== Protein content of human postmortem prefrontal cortex (Brodmann areas 9 and 10) [1-449 of 8538] ==

Postmortem prefrontal cortex from adults who died by suicide and from sudden-death controls was homogenized, and the soluble fraction was digested. Peptides were labelled with tandem mass tags and fractionated before LC-MS/MS, and samples from both groups are combined here. Because the tissue was collected after death, it may carry some postmortem protein degradation.

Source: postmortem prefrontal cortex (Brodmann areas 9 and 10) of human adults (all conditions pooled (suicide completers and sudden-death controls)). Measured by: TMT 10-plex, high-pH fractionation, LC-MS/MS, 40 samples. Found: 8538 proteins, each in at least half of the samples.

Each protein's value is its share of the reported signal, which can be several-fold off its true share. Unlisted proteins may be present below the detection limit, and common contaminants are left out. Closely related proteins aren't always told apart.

SPTAN1 Spectrin alpha chain, non-erythrocytic 1	1.1%
SPTBN1 Spectrin beta chain, non-erythrocytic 1	0.9%
ACTB Actin, cytoplasmic 1	0.59%
TUBB2B Tubulin beta-2B chain	0.52%
ATP5F1A ATP synthase F(1) complex subunit alpha, mitochondrial	0.52%
TUBA1A Tubulin alpha-1A chain	0.49%
PLEC Plectin	0.49%
STXBP1 Syntaxin-binding protein 1	0.46%
ATP1A2 Sodium/potassium-transporting ATPase subunit alpha-2	0.46%
DPYSL2 Dihydropyrimidinase-related protein 2	0.46%
DYNC1H1 Cytoplasmic dynein 1 heavy chain 1	0.43%
CLTC Clathrin heavy chain 1	0.4%
BASP1 Brain acid soluble protein 1	0.39%
HSPA8 Heat shock cognate 71 kDa protein	0.39%
PKM Pyruvate kinase PKM	0.39%
ATP1A3 Sodium/potassium-transporting ATPase subunit alpha-3	0.37%
ENO1 Alpha-enolase	0.37%
GAPDH Glyceraldehyde-3-phosphate dehydrogenase	0.34%
GNAO1 Guanine nucleotide-binding protein G(o) subunit alpha	0.31%
ANK2 Ankyrin-2	0.31%
NEFM Neurofilament medium polypeptide	0.31%
CNP 2',3'-cyclic-nucleotide 3'-phosphodiesterase	0.3%
ATP2B2 Plasma membrane calcium-transporting ATPase 2	0.29%
YWHAZ 14-3-3 protein zeta/delta	0.28%
YWHAG 14-3-3 protein gamma	0.28%
ATP5F1B ATP synthase F(1) complex subunit beta, mitochondrial	0.27%
CKB Creatine kinase B-type	0.27%
HSP90AB1 Heat shock protein HSP 90-beta	0.27%
HSPD1 60 kDa heat shock protein, mitochondrial	0.27%
ATP1A1 Sodium/potassium-transporting ATPase subunit alpha-1	0.27%
MAP1B Microtubule-associated protein 1B	0.26%
DNM1 Dynamin-1	0.26%
NSF Vesicle-fusing ATPase	0.26%
NEFL Neurofilament light polypeptide	0.25%
HK1 Hexokinase-1	0.25%
ENO2 Gamma-enolase	0.25%
STX1B Syntaxin-1B	0.25%
MYH10 Myosin-10	0.24%
YWHAE 14-3-3 protein epsilon	0.24%
MDH2 Malate dehydrogenase, mitochondrial	0.24%
CNTN1 Contactin-1	0.23%
ALDOA Fructose-bisphosphate aldolase A	0.23%
GFAP Glial fibrillary acidic protein	0.23%
VDAC1 Non-selective voltage-gated ion channel VDAC1	0.22%
NCAM1 Neural cell adhesion molecule 1	0.22%
SYN1 Synapsin-1	0.22%
HSPA9 Stress-70 protein, mitochondrial	0.21%
SNAP25 Synaptosomal-associated protein 25	0.21%
GLUD1 Glutamate dehydrogenase 1, mitochondrial	0.2%
CAMK2A Calcium/calmodulin-dependent protein kinase type II subunit alpha	0.2%
PGK1 Phosphoglycerate kinase 1	0.2%
IMMT MICOS complex subunit MIC60	0.19%
MYO5A Unconventional myosin-Va	0.19%
GAP43 Neuromodulin	0.19%
ACO2 Aconitate hydratase, mitochondrial	0.19%
AHNAK Neuroblast differentiation-associated protein AHNAK	0.19%
ALDOC Fructose-bisphosphate aldolase C	0.18%
MACF1 Microtubule-actin cross-linking factor 1, isoforms 1/2/3/5	0.18%
ACTN1 Alpha-actinin-1	0.18%
RPS27A Ubiquitin-ribosomal protein eS31 fusion protein	0.18%
TLN2 Talin-2	0.18%
BSN Protein bassoon	0.18%
LDHB L-lactate dehydrogenase B chain	0.17%
INA Alpha-internexin	0.17%
EPB41L3 Band 4.1-like protein 3	0.17%
MYH9 Myosin-9	0.17%
SEPTIN7 Septin-7	0.17%
ATP2A2 Sarcoplasmic/endoplasmic reticulum calcium ATPase 2	0.17%
MDH1 Malate dehydrogenase, cytoplasmic	0.17%
ATP2B1 Plasma membrane calcium-transporting ATPase 1	0.17%
MAP1A MAP1 light chain LC2	0.16%
ANXA6 Annexin A6	0.16%
NEFH Neurofilament heavy polypeptide	0.16%
SH3GL2 Endophilin-A1	0.16%
MAPT Microtubule-associated protein tau	0.16%
MAP2 Microtubule-associated protein 2	0.15%
YWHAH 14-3-3 protein eta	0.15%
OXCT1 Succinyl-CoA:3-ketoacid coenzyme A transferase 1, mitochondrial	0.15%
TUBB4B Tubulin beta-4B chain	0.15%
GDI1 Rab GDP dissociation inhibitor alpha	0.15%
GNB1 Guanine nucleotide-binding protein G(I)/G(S)/G(T) subunit beta-1	0.15%
PACSIN1 Protein kinase C and casein kinase substrate in neurons protein 1	0.15%
SYNE1 Nesprin-1	0.15%
HSP90AA1 Heat shock protein HSP 90-alpha	0.14%
ATP6V1A V-type proton ATPase catalytic subunit A	0.14%
UCHL1 Ubiquitin carboxyl-terminal hydrolase isozyme L1	0.14%
DST Dystonin	0.14%
SPTBN2 Spectrin beta chain, non-erythrocytic 2	0.14%
ATP1B1 Sodium/potassium-transporting ATPase subunit beta-1	0.14%
CFL1 Cofilin-1	0.14%
VAMP2 Vesicle-associated membrane protein 2	0.13%
VDAC2 Non-selective voltage-gated ion channel VDAC2	0.13%
TUBB4A Tubulin beta-4A chain	0.13%
PPIA Peptidyl-prolyl cis-trans isomerase A	0.13%
TNR Tenascin-R	0.13%
SYT1 Synaptotagmin-1	0.13%
RAB1A Ras-related protein Rab-1A	0.13%
MBP Myelin basic protein	0.13%
NAPB Beta-soluble NSF attachment protein	0.13%
TPI1 Triosephosphate isomerase	0.13%
SEPT11 Septin-11	0.13%
AP2M1 AP-2 complex subunit mu	0.13%
HSPA5 Endoplasmic reticulum chaperone BiP	0.13%
STX1A Syntaxin-1A	0.12%
PCLO Protein piccolo	0.12%
VCP Transitional endoplasmic reticulum ATPase	0.12%
VSNL1 Visinin-like protein 1	0.12%
NDUFS1 NADH-ubiquinone oxidoreductase 75 kDa subunit, mitochondrial	0.12%
CALM2 Calmodulin	0.12%
NNT NAD(P) transhydrogenase, mitochondrial	0.12%
OPA1 Dynamin-like GTPase OPA1, mitochondrial	0.12%
PRDX1 Peroxiredoxin-1	0.12%
ATP6V1B2 V-type proton ATPase subunit B, brain isoform	0.12%
ATP5PD ATP synthase peripheral stalk subunit d, mitochondrial	0.12%
NFASC Neurofascin	0.12%
GOT2 Aspartate aminotransferase, mitochondrial	0.12%
PLCB1 1-phosphatidylinositol 4,5-bisphosphate phosphodiesterase beta-1	0.12%
SYNJ1 Synaptojanin-1	0.11%
AARS1 Alanine--tRNA ligase, cytoplasmic	0.11%
AP2A1 AP-2 complex subunit alpha-1	0.11%
L1CAM Neural cell adhesion molecule L1	0.11%
EEF1A2 Elongation factor 1-alpha 2	0.11%
ATP6V0A1 V-type proton ATPase 116 kDa subunit a 1	0.11%
HSPE1 10 kDa heat shock protein, mitochondrial	0.11%
CCT8 T-complex protein 1 subunit theta	0.11%
TPM3 Tropomyosin alpha-3 chain	0.11%
PGAM1 Phosphoglycerate mutase 1	0.11%
EEA1 Early endosome antigen 1	0.11%
CKMT1A Creatine kinase U-type, mitochondrial	0.11%
TUFM Elongation factor Tu, mitochondrial	0.1%
AP2B1 AP-2 complex subunit beta	0.1%
PRKCB Protein kinase C beta type	0.1%
HSPA12A Heat shock 70 kDa protein 12A	0.1%
SUCLA2 Succinate--CoA ligase [ADP-forming] subunit beta, mitochondrial	0.1%
DCTN1 Dynactin subunit 1	0.1%
PEBP1 Phosphatidylethanolamine-binding protein 1	0.1%
PRDX2 Peroxiredoxin-2	0.1%
HSPA1A Heat shock 70 kDa protein 1A/1B	0.1%
STIP1 Stress-induced-phosphoprotein 1	0.1%
PTPRZ1 Receptor-type tyrosine-protein phosphatase zeta	0.1%
RAB3A Ras-related protein Rab-3A	0.1%
HSPA4 Heat shock 70 kDa protein 4	0.1%
TUBB Tubulin beta chain	0.1%
RYR2 Ryanodine receptor 2	0.1%
PDHB Pyruvate dehydrogenase E1 component subunit beta, mitochondrial	0.1%
CRMP1 Dihydropyrimidinase-related protein 1	0.1%
HBB Hemoglobin subunit beta	0.1%
ATP6V1E1 V-type proton ATPase subunit E 1	0.1%
MAP6 Microtubule-associated protein 6	0.1%
DPYSL4 Dihydropyrimidinase-related protein 4	0.1%
GPI Glucose-6-phosphate isomerase	0.099%
EPB41L1 Band 4.1-like protein 1	0.099%
SNCA Alpha-synuclein	0.098%
HSP90B1 Endoplasmin	0.098%
NCAM2 Neural cell adhesion molecule 2	0.098%
PYGB Glycogen phosphorylase, brain form	0.098%
PPP3CA Protein phosphatase 3 catalytic subunit alpha	0.098%
DMXL2 DmX-like protein 2	0.098%
PFKP ATP-dependent 6-phosphofructokinase, platelet type	0.097%
PLP1 Myelin proteolipid protein	0.096%
DLD Dihydrolipoyl dehydrogenase, mitochondrial	0.096%
TPPP Tubulin polymerization-promoting protein	0.095%
PALM Paralemmin-1	0.095%
SEPT5 HCG2002594, isoform CRA_c	0.095%
ANK3 Ankyrin-3	0.094%
GSN Gelsolin	0.094%
SLC25A5 ADP/ATP translocase 2	0.093%
NCL Nucleolin	0.093%
UBA1 Ubiquitin-like modifier-activating enzyme 1	0.092%
TUBB3 Tubulin beta-3 chain	0.092%
CS Citrate synthase, mitochondrial	0.091%
COX4I1 Cytochrome c oxidase subunit 4 isoform 1, mitochondrial	0.091%
SIRPA Tyrosine-protein phosphatase non-receptor type substrate 1	0.091%
PHB2 Prohibitin-2	0.09%
GLUL Glutamine synthetase	0.089%
DDAH1 N(G),N(G)-dimethylarginine dimethylaminohydrolase 1	0.088%
TKT Transketolase	0.088%
ALDH6A1 Methylmalonate-semialdehyde/malonate-semialdehyde dehydrogenase [acylating], mitochondrial	0.088%
VIM Vimentin	0.087%
MSN Moesin	0.087%
AMPH Amphiphysin	0.087%
FLNA Filamin-A	0.086%
PDIA3 Protein disulfide-isomerase A3	0.086%
ITPR1 Inositol 1,4,5-trisphosphate-gated calcium channel ITPR1	0.086%
PDHA1 Pyruvate dehydrogenase E1 component subunit alpha, somatic form, mitochondrial	0.085%
ATP2B4 Plasma membrane calcium-transporting ATPase 4	0.085%
ALDH2 Aldehyde dehydrogenase, mitochondrial	0.085%
CEND1 Cell cycle exit and neuronal differentiation protein 1	0.084%
SLC1A2 Excitatory amino acid transporter 2	0.084%
GOT1 Aspartate aminotransferase, cytoplasmic	0.083%
H2BC12 Histone H2B type 1-K	0.083%
HADHA Trifunctional enzyme subunit alpha, mitochondrial	0.083%
ACTN4 Alpha-actinin-4	0.083%
FASN Fatty acid synthase	0.083%
NRCAM Neuronal cell adhesion molecule	0.083%
CANX Calnexin	0.083%
IDH2 Isocitrate dehydrogenase [NADP], mitochondrial	0.082%
ROCK2 Rho-associated protein kinase 2	0.082%
NCKAP1 Nck-associated protein 1	0.082%
LMNA Prelamin-A/C	0.082%
PSD3 PH and SEC7 domain-containing protein 3	0.081%
NPEPPS Puromycin-sensitive aminopeptidase	0.081%
KIF5C Kinesin heavy chain isoform 5C	0.081%
TOMM70 Mitochondrial import receptor subunit TOM70	0.081%
ATP5PO ATP synthase peripheral stalk subunit OSCP, mitochondrial	0.081%
CADM2 Cell adhesion molecule 2	0.08%
CIT Citron Rho-interacting kinase	0.079%
ATP5F1C ATP synthase F(1) complex subunit gamma, mitochondrial	0.079%
LMNB2 Lamin B2, isoform CRA_a	0.079%
CADPS Calcium-dependent secretion activator 1	0.079%
PFKM ATP-dependent 6-phosphofructokinase, muscle type	0.078%
SYN2 Synapsin-2	0.078%
LRPPRC Leucine-rich PPR motif-containing protein, mitochondrial	0.078%
ECHS1 Enoyl-CoA hydratase, mitochondrial	0.078%
IGSF8 Immunoglobulin superfamily member 8	0.078%
DLG4 Disks large homolog 4	0.078%
AKAP12 A-kinase anchor protein 12	0.078%
CAND1 Cullin-associated NEDD8-dissociated protein 1	0.077%
VDAC3 Non-selective voltage-gated ion channel VDAC3	0.077%
UQCRC2 Cytochrome b-c1 complex subunit 2, mitochondrial	0.077%
SRCIN1 SRC kinase-signaling inhibitor 1	0.076%
OPCML Opioid-binding protein/cell adhesion molecule	0.076%
CCT5 T-complex protein 1 subunit epsilon	0.076%
DCLK1 Serine/threonine-protein kinase DCLK1	0.076%
OXR1 Oxidation resistance protein 1	0.075%
RTN4 Reticulon-4	0.075%
ACAT1 Acetyl-CoA acetyltransferase, mitochondrial	0.075%
DPYSL3 Dihydropyrimidinase-related protein 3	0.075%
LETM1 Mitochondrial proton/calcium exchanger protein	0.075%
MYO18A Unconventional myosin-XVIIIa	0.074%
ADD2 Beta-adducin	0.074%
VCL Vinculin	0.074%
CTNNA2 Catenin alpha-2	0.073%
LDHA L-lactate dehydrogenase A chain	0.073%
DNM1L Dynamin-1-like protein	0.073%
EEF2 Elongation factor 2	0.073%
CCT2 T-complex protein 1 subunit beta	0.073%
SNAP91 Clathrin coat assembly protein AP180	0.072%
TAGLN3 Transgelin-3	0.072%
PAK1 Serine/threonine-protein kinase PAK 1	0.072%
SLC25A12 Electrogenic aspartate/glutamate antiporter SLC25A12, mitochondrial	0.072%
FH Fumarate hydratase, mitochondrial	0.072%
KTN1 Kinectin	0.072%
P4HB Protein disulfide-isomerase	0.071%
UQCRFS1 Cytochrome b-c1 complex subunit Rieske, mitochondrial	0.071%
CALR Calreticulin	0.071%
PPP2R1A Serine/threonine-protein phosphatase 2A 65 kDa regulatory subunit A alpha isoform	0.071%
PARK7 Parkinson disease protein 7	0.071%
SLC25A3 Solute carrier family 25 member 3	0.07%
BCAP31 B-cell receptor-associated protein 31	0.07%
DLG2 Disks large homolog 2	0.07%
GPD2 Glycerol-3-phosphate dehydrogenase, mitochondrial	0.07%
IDH3A Isocitrate dehydrogenase [NAD] subunit alpha, mitochondrial	0.07%
DPP6 A-type potassium channel modulatory protein DPP6	0.07%
RUFY3 Protein RUFY3	0.07%
OGDH 2-oxoglutarate dehydrogenase, mitochondrial	0.069%
AFG3L2 Mitochondrial inner membrane m-AAA protease component AFG3L2	0.069%
KIF21A Kinesin-like protein KIF21A	0.069%
HNRNPU Heterogeneous nuclear ribonucleoprotein U	0.069%
SYNGAP1 Ras/Rap GTPase-activating protein SynGAP	0.069%
CKAP5 Cytoskeleton-associated protein 5	0.069%
SDHA Succinate dehydrogenase [ubiquinone] flavoprotein subunit, mitochondrial	0.068%
PDCD6IP Programmed cell death 6-interacting protein	0.068%
CCT3 T-complex protein 1 subunit gamma	0.068%
PHB1 Prohibitin 1	0.068%
ERC2 ERC protein 2	0.068%
USP5 Ubiquitin carboxyl-terminal hydrolase 5	0.068%
DLST Dihydrolipoyllysine-residue succinyltransferase component of 2-oxoglutarate dehydrogenase complex, mitochondrial	0.068%
UQCRC1 Cytochrome b-c1 complex subunit 1, mitochondrial	0.068%
H1-4 Histone H1.4	0.067%
TLN1 Talin-1	0.067%
SYP Synaptophysin	0.067%
FLOT1 Flotillin-1	0.067%
QDPR Dihydropteridine reductase	0.066%
ATP5PB ATP synthase peripheral stalk subunit b, mitochondrial	0.066%
CAPZB F-actin-capping protein subunit beta	0.066%
MARCKS Myristoylated alanine-rich C-kinase substrate	0.066%
CRYM Ketimine reductase mu-crystallin	0.065%
HSPH1 Heat shock protein 105 kDa	0.065%
HBA1 Hemoglobin subunit alpha	0.065%
IDH3B Isocitrate dehydrogenase 3 (NAD+) beta, isoform CRA_d	0.065%
ITSN1 Intersectin-1	0.065%
CHCHD3 MICOS complex subunit MIC19	0.065%
CLTB Clathrin light chain B	0.064%
CACNA2D1 Voltage-dependent calcium channel subunit alpha-2/delta-1	0.064%
GRIA2 Glutamate receptor 2	0.064%
SCRN1 Secernin-1	0.064%
SLC8A2 Sodium/calcium exchanger 2	0.064%
AP2A2 AP-2 complex subunit alpha-2	0.064%
ACTC1 Actin, alpha cardiac muscle 1	0.064%
H4C1 Histone H4	0.064%
VCAN Versican core protein	0.063%
CCT6A T-complex protein 1 subunit zeta	0.063%
ACTN2 Alpha-actinin-2	0.063%
PPFIA3 Liprin-alpha-3	0.063%
FSCN1 Fascin	0.063%
CORO1A Coronin-1A	0.063%
TPR Nucleoprotein TPR	0.062%
SEPTIN3 Neuronal-specific septin-3	0.062%
CTSD Cathepsin D	0.062%
ACOT7 Cytosolic acyl coenzyme A thioester hydrolase	0.062%
RAB3C Ras-related protein Rab-3C	0.062%
TMOD2 Tropomodulin-2	0.061%
TCP1 T-complex protein 1 subunit alpha	0.061%
PCMT1 Protein-L-isoaspartate O-methyltransferase	0.061%
FABP3 Fatty acid-binding protein, heart	0.061%
BIN1 Myc box-dependent-interacting protein 1	0.061%
CLIP2 CAP-Gly domain-containing linker protein 2	0.061%
SLC25A11 Mitochondrial 2-oxoglutarate/malate carrier protein	0.06%
COX5B Cytochrome c oxidase subunit 5B, mitochondrial	0.06%
ACLY ATP-citrate synthase	0.06%
CCT7 T-complex protein 1 subunit eta	0.06%
CYFIP2 Cytoplasmic FMR1-interacting protein 2	0.06%
CAP2 Adenylyl cyclase-associated protein 2	0.06%
HYOU1 Hypoxia up-regulated protein 1	0.06%
CD47 Leukocyte surface antigen CD47	0.06%
GLS Glutaminase kidney isoform, mitochondrial	0.06%
DLAT Dihydrolipoyllysine-residue acetyltransferase component of pyruvate dehydrogenase complex, mitochondrial	0.06%
CAMK2B Calcium/calmodulin-dependent protein kinase type II subunit beta	0.06%
SLC12A5 Solute carrier family 12 member 5	0.059%
CCT4 T-complex protein 1 subunit delta	0.059%
CBR1 Carbonyl reductase [NADPH] 1	0.059%
NAPG Gamma-soluble NSF attachment protein	0.059%
ADD1 Alpha-adducin	0.058%
HSPA4L Heat shock 70 kDa protein 4L	0.058%
ATP6V1H V-type proton ATPase subunit H	0.058%
WDR1 WD repeat-containing protein 1	0.058%
AHNAK2 Protein AHNAK2	0.058%
LSAMP Limbic system-associated membrane protein	0.058%
CAP1 Adenylyl cyclase-associated protein 1	0.058%
RAC1 Ras-related C3 botulinum toxin substrate 1	0.058%
EPRS1 Bifunctional glutamate/proline--tRNA ligase	0.057%
SEPTIN2 Septin-2	0.057%
FARSB Phenylalanine--tRNA ligase beta subunit	0.057%
CDC42BPB Serine/threonine-protein kinase MRCK beta	0.057%
PC Pyruvate carboxylase, mitochondrial	0.057%
AP3B2 AP-3 complex subunit beta-2	0.057%
AHCYL1 S-adenosylhomocysteine hydrolase-like protein 1	0.056%
ATP8A1 Phospholipid-transporting ATPase IA	0.056%
LRP1 Prolow-density lipoprotein receptor-related protein 1	0.056%
ATP6V0D1 V-type proton ATPase subunit d 1	0.056%
EHD3 EH domain-containing protein 3	0.056%
ATP5F1D ATP synthase F(1) complex subunit delta, mitochondrial	0.055%
CNDP2 Cytosolic non-specific dipeptidase	0.055%
ARF3 ADP-ribosylation factor 3	0.055%
TUBA4A Tubulin alpha-4A chain	0.055%
HNRNPC Heterogeneous nuclear ribonucleoproteins C1/C2	0.054%
STMN1 Stathmin	0.054%
SV2A Synaptic vesicle glycoprotein 2A	0.054%
CLTA Clathrin light chain A	0.054%
PRKDC DNA-dependent protein kinase catalytic subunit	0.054%
SEPTIN8 Septin-8	0.054%
YWHAB 14-3-3 protein beta/alpha	0.053%
ATL1 Atlastin-1	0.053%
IGHG1 Ig gamma-1 chain C region	0.053%
VPS13C Intermembrane lipid transfer protein VPS13C	0.053%
ARHGDIA Rho GDP-dissociation inhibitor 1	0.053%
PDHX Pyruvate dehydrogenase protein X component, mitochondrial	0.053%
SPTBN4 Spectrin beta chain, non-erythrocytic 4	0.053%
MTCL3 Microtubule cross-linking factor 3	0.053%
CRYAB Alpha-crystallin B chain	0.053%
RPH3A Rabphilin-3A	0.053%
EEF1A1 Elongation factor 1-alpha 1	0.052%
ALDH5A1 Succinate-semialdehyde dehydrogenase, mitochondrial	0.052%
MATR3 Matrin-3	0.052%
WDR7 WD repeat-containing protein 7	0.052%
DPYSL5 Dihydropyrimidinase-related protein 5	0.052%
SBF1 Myotubularin-related protein 5	0.051%
NDUFA10 NADH dehydrogenase [ubiquinone] 1 alpha subcomplex subunit 10, mitochondrial	0.051%
FTH1 Ferritin heavy chain	0.051%
PRKCA Protein kinase C alpha type	0.051%
ANXA5 Annexin A5	0.051%
DDB1 DNA damage-binding protein 1	0.051%
TF Serotransferrin	0.05%
PRDX6 Peroxiredoxin-6	0.05%
ATP6V1C1 V-type proton ATPase subunit C 1	0.05%
MTHFD1 C-1-tetrahydrofolate synthase, cytoplasmic	0.05%
PGM1 Phosphoglucomutase-1	0.05%
NDUFV1 NADH dehydrogenase [ubiquinone] flavoprotein 1, mitochondrial	0.05%
SLC25A6 ADP/ATP translocase 3	0.05%
YWHAQ 14-3-3 protein theta	0.05%
LONP1 Lon protease homolog, mitochondrial	0.05%
EZR Ezrin	0.05%
CAMKV CaM kinase-like vesicle-associated protein	0.05%
DYNC1I1 Cytoplasmic dynein 1 intermediate chain 1	0.05%
MYH14 Myosin-14	0.049%
GRIPAP1 GRIP1-associated protein 1	0.049%
SDHB Succinate dehydrogenase [ubiquinone] iron-sulfur subunit, mitochondrial	0.049%
SH3GL3 Endophilin-A3	0.049%
PRKCG Protein kinase C gamma type	0.049%
CLIP1 CAP-Gly domain-containing linker protein 1	0.049%
UBR4 E3 ubiquitin-protein ligase UBR4	0.049%
UGP2 UTP--glucose-1-phosphate uridylyltransferase	0.049%
HNRNPK Heterogeneous nuclear ribonucleoprotein K	0.048%
GNAI2 Guanine nucleotide-binding protein G(i) subunit alpha-2	0.048%
HSPG2 Basement membrane-specific heparan sulfate proteoglycan core protein	0.048%
ALDH1L1 Cytosolic 10-formyltetrahydrofolate dehydrogenase	0.048%
MAOB Amine oxidase [flavin-containing] B	0.048%
NPM1 Nucleophosmin	0.048%
GABRA1 Gamma-aminobutyric acid receptor subunit alpha-1	0.048%
MAPK1 Mitogen-activated protein kinase 1	0.048%
FKBP4 Peptidyl-prolyl cis-trans isomerase FKBP4	0.048%
NDUFA7 NADH dehydrogenase [ubiquinone] 1 alpha subcomplex subunit 7	0.048%
CASKIN1 Caskin-1	0.048%
HNRNPA2B1 Heterogeneous nuclear ribonucleoproteins A2/B1	0.048%
NPTN Neuroplastin	0.048%
PCCA Propionyl-CoA carboxylase alpha chain, mitochondrial	0.048%
HNRNPM Heterogeneous nuclear ribonucleoprotein M	0.047%
C3 Complement C3	0.047%
SEPTIN9 Septin-9	0.047%
PLXNA4 Plexin-A4	0.047%
OGDHL 2-oxoglutarate dehydrogenase-like, mitochondrial	0.047%
BCAN Brevican core protein	0.047%
FLOT2 Flotillin-2	0.047%
RALA Ras-related protein Ral-A	0.047%
CLASP2 CLIP-associating protein 2	0.047%
NDUFS3 NADH dehydrogenase [ubiquinone] iron-sulfur protein 3, mitochondrial	0.047%
VPS13A Intermembrane lipid transfer protein VPS13A	0.047%
PAFAH1B1 Platelet-activating factor acetylhydrolase IB subunit beta	0.047%
COX5A Cytochrome c oxidase subunit 5A, mitochondrial	0.047%
EPB41L2 Band 4.1-like protein 2	0.047%
SHANK3 SH3 and multiple ankyrin repeat domains protein 3	0.047%
CPLX2 Complexin-2	0.046%
PHGDH D-3-phosphoglycerate dehydrogenase	0.046%
SLK STE20-like serine/threonine-protein kinase	0.046%
GDI2 Rab GDP dissociation inhibitor beta	0.046%
RAB2A Ras-related protein Rab-2A	0.046%
BAIAP2 BAR/IMD domain-containing adapter protein 2	0.046%
PI4KA Phosphatidylinositol 4-kinase alpha	0.046%
ATP2B3 Plasma membrane calcium-transporting ATPase 3	0.046%
ACTR1A Alpha-centractin	0.046%
UQCRB Cytochrome b-c1 complex subunit 7	0.046%
HSPA2 Heat shock-related 70 kDa protein 2	0.046%
GDAP1 Ganglioside-induced differentiation-associated protein 1	0.045%
NUMA1 Nuclear mitotic apparatus protein 1	0.045%
ATP6V1G2 V-type proton ATPase subunit G 2	0.045%
GDA Guanine deaminase	0.045%
SPTB Spectrin beta chain, erythrocytic	0.045%
HADHB Trifunctional enzyme subunit beta, mitochondrial	0.045%
CTNNB1 Catenin beta-1	0.045%
USP14 Ubiquitin carboxyl-terminal hydrolase 14	0.045%
SCN2A Sodium channel protein type 2 subunit alpha	0.045%
CNTNAP2 Contactin-associated protein-like 2	0.045%
PRDX5 Peroxiredoxin-5, mitochondrial	0.045%
CEP170B Centrosomal protein of 170 kDa protein B	0.045%
PPIB Peptidyl-prolyl cis-trans isomerase B	0.044%
PRKAR2B cAMP-dependent protein kinase type II-beta regulatory subunit	0.044%
TRIM2 Tripartite motif-containing protein 2	0.044%
HNRNPR Heterogeneous nuclear ribonucleoprotein R	0.044%

Cytoskeletal proteins dominate the most abundant entries, including the non-erythroid spectrins, actin, tubulins and plectin. Presynaptic machinery such as syntaxin-binding protein 1, synapsin-1, SNAP25, dynamin-1 and NSF ranks high, as do the neuronal sodium pump subunit ATP1A3 and the neurofilaments NEFM and NEFL. Glial markers, namely GFAP, the astrocytic ATP1A2 and the myelin enzyme CNP, show that astrocytes and oligodendrocytes contribute alongside neurons. Values are each protein's share of the total signal intensity, not absolute amounts. The 40 replicates come from 36 individuals, because each of the four labelling sets also carried a pooled reference sample.